Title: Streptomyces coelicolor rsfS (Ribosomal silencing factor RsfS)

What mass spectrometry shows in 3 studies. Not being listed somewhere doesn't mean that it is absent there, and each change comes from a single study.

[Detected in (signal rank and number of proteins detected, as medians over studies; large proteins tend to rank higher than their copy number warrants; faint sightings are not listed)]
cultured cells  #940 of 1900 (2 studies, 650 to 1200)

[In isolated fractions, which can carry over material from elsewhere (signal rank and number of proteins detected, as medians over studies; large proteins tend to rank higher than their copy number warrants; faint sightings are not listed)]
cultured cells, 70S ribosome fraction  #76 of 390 (1 study)

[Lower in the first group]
wblC deletion vs wild type, both treated with tetracycline, in 70S ribosome fractions from Streptomyces coelicolor A3(2) wblC deletion mutant cells vs 70S ribosome fractions from wild-type Streptomyces coelicolor A3(2) cells: 1.6x (n=4)